# Mus musculus Nlrp4e, NACHT, LRR and PYD domains-containing protein 4E

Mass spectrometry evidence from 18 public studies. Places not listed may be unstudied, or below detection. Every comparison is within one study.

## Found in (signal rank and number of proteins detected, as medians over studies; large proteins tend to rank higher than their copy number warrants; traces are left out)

* late 2-cell embryo — no. 150 of 5200 (2 studies, 110 to 190)
* late 1-cell embryo — no. 150 of 5200 (2 studies, 120 to 190)
* MII oocytes — no. 150 of 3800 (4 studies, 110 to 960)
* cortical GFP-negative cells — no. 390 of 4700 (1 study)
* germinal vesicle oocytes — no. 500 of 3800 (2 studies, 480 to 530)
* 8-cell embryo — no. 410 of 1900 (4 studies, 170 to 1200)
* 4-cell embryo — no. 410 of 1700 (4 studies, 180 to 990)
* metaphase II oocytes — no. 400 of 1600 (1 study)
* morula — no. 500 of 2400 (4 studies, 210 to 1300)
* 2-cell embryo — no. 670 of 1800 (2 studies, 350 to 990)
* full-grown oocytes — no. 1100 of 3800 (2 studies, 920 to 1200)
* oocytes — no. 1000 of 2800 (6 studies, 400 to 1800)
* 1-cell embryo — no. 910 of 2000 (2 studies, 410 to 1400)
* oocytes and preimplantation embryos — no. 1100 of 2600 (1 study)
* mini-oocytes — no. 2400 of 6000 (1 study)
* testis — no. 3800 of 7200 (1 study)

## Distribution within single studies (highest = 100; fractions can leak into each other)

* 2-cell embryo 100, metaphase II oocytes 91, 1-cell embryo 83, morula 74, down to blastocyst 7
* 8-cell embryo 100, 4-cell embryo 98, MII oocytes 97, late 2-cell embryo 94, down to blastocyst 48

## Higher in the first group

* oocytes isolated from mouse ovaries | postnatal day 5 vs day 2 | 3-fold (n=6)
* oocytes isolated from mouse ovaries | postnatal day 10 vs day 5 | 1.7-fold (n=6)
* oocytes isolated from mouse ovaries | postnatal day 15 vs day 10 | 1.6-fold (n=6)
* oocytes isolated from mouse ovaries | postnatal day 21 vs day 15 | 1.6-fold (n=6)

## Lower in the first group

* blastocysts from C57BL/6J female x PWK/PhJ male mice, cultured in vitro from 8-cell embryos vs full-grown oocytes of C57BL/6J female mice | blastocyst vs full-grown oocyte | 11-fold (n=2)
* oocyte-like cells (mini-oocytes) induced in culture from mouse embryonic stem cells vs fully grown oocytes collected from ovaries of mice | 4F mini-oocytes (day 21) vs in vivo fully grown oocytes | 4.8-fold (n=3)
* oocyte-like cells (mini-oocytes) induced in culture from mouse embryonic stem cells vs fully grown oocytes collected from ovaries of mice | 8F mini-oocytes (day 21) vs in vivo fully grown oocytes | 5.4-fold (n=3)

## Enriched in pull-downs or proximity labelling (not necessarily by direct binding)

* streptavidin pull-downs from mouse cells expressing ectromelia virus C15 protein constructs | C15-TurboID proximity labeling vs 802-TurboID control | quantified only in Turbo-C15 (n=5)